Ras-related protein Rab-11A (MGAL_10B039639) in Mytilus galloprovincialis

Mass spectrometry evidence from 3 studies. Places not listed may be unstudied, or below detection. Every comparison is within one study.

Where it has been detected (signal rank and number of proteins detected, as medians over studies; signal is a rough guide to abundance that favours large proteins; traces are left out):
* hemocytes	no. 190 of 1100 (1 study)
* oocytes	no. 310 of 2700 (1 study)
* gill	no. 660 of 3600 (1 study)